Title: Vitis vinifera VIT_14s0030g01820, ER membrane protein complex subunit 2

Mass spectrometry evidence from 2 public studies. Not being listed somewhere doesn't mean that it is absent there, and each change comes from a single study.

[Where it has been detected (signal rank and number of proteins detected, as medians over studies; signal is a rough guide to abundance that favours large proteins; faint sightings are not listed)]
- leaf petiole (Vitis vinifera with Grapevine red blotch virus); no. 1700 of 4000 (1 study)
- leaf petiole; no. 1800 of 3900 (1 study)

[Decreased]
- post-veraison vs pre-veraison — berry mesocarp of Niagara Rosada grapevine — 2x (n=3)